== Polar metabolites and fatty acids in the sham-operated rat retina, 5 minutes after surgery ==

This material is retina from the control eye of adult male Brown-Norway rats, collected 5 minutes after a sham operation. The sham included every step of the detachment procedure except the subretinal injection. Extracts were run by hydrophilic-interaction LC-MS in negative mode, covering amino acids, purines, nucleotide sugars, free fatty acids and other small polar metabolites. Signal intensities depend on how well each compound ionizes, so they are not directly comparable between compounds.

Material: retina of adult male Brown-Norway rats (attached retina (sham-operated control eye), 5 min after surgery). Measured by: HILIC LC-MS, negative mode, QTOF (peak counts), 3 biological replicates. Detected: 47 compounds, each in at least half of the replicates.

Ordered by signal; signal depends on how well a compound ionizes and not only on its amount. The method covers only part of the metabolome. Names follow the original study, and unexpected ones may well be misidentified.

{"rank": 1, "metabolite": "Taurine"}
{"rank": 2, "metabolite": "Valine"}
{"rank": 3, "metabolite": "Stearic acid"}
{"rank": 4, "metabolite": "Palmitic acid"}
{"rank": 5, "metabolite": "Glutamine"}
{"rank": 6, "metabolite": "Inosine"}
{"rank": 7, "metabolite": "Glutamic acid"}
{"rank": 8, "metabolite": "Oleic acid"}
{"rank": 9, "metabolite": "Glucose"}
{"rank": 10, "metabolite": "Creatine"}
{"rank": 11, "metabolite": "Hypoxanthine"}
{"rank": 12, "metabolite": "Aspartic acid"}
{"rank": 13, "metabolite": "Phenylalanine"}
{"rank": 14, "metabolite": "Glutathione disulfide"}
{"rank": 15, "metabolite": "Alanine"}
{"rank": 16, "metabolite": "Xanthine"}
{"rank": 17, "metabolite": "GMP"}
{"rank": 18, "metabolite": "Tyrosine"}
{"rank": 19, "metabolite": "Deoxyuridine"}
{"rank": 20, "metabolite": "Tryptophan"}
{"rank": 21, "metabolite": "Proline"}
{"rank": 22, "metabolite": "Pantothenic acid"}
{"rank": 23, "metabolite": "Methionine"}
{"rank": 24, "metabolite": "Histidine"}
{"rank": 25, "metabolite": "Lysine"}
{"rank": 26, "metabolite": "Glucose 6-phosphate"}
{"rank": 27, "metabolite": "Asparagine"}
{"rank": 28, "metabolite": "Arginine"}
{"rank": 29, "metabolite": "Homocysteic acid"}
{"rank": 30, "metabolite": "IMP"}
{"rank": 31, "metabolite": "UDP-N-acetylglucosamine"}
{"rank": 32, "metabolite": "Phosphoserine"}
{"rank": 33, "metabolite": "Threonine"}
{"rank": 34, "metabolite": "Phenylpyruvic acid"}
{"rank": 35, "metabolite": "Serine"}
{"rank": 36, "metabolite": "UDP-glucose"}
{"rank": 37, "metabolite": "Adenine"}
{"rank": 38, "metabolite": "UMP"}
{"rank": 39, "metabolite": "Lactic acid"}
{"rank": 40, "metabolite": "Glycerol 3-phosphate"}
{"rank": 41, "metabolite": "GDP"}
{"rank": 42, "metabolite": "Gluconic acid"}
{"rank": 43, "metabolite": "Glutathione"}
{"rank": 44, "metabolite": "UDP-glucuronic acid"}
{"rank": 45, "metabolite": "N-Acetylglucosamine 1-phosphate"}
{"rank": 46, "metabolite": "Acetyl phosphate"}
{"rank": 47, "metabolite": "Acetyl-CoA"}

Taurine gives by far the strongest signal, in keeping with the very high taurine content of the retina, especially its photoreceptors. Glutamine and glutamate, the neurotransmitter pool and its glial recycling partner, also rank near the top. Purine breakdown products such as inosine, hypoxanthine and xanthine are prominent.